Title: rps14 – Ribosomal protein S14 in Xenopus tropicalis

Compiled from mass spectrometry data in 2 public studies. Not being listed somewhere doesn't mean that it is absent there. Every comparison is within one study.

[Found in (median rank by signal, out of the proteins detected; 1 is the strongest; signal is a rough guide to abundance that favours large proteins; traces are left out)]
toe tip; #380 of 2300 (1 study)
back skin; #440 of 2100 (1 study)
embryo; #430 of 1900 (1 study)
toe tip with claw; #460 of 2100 (1 study)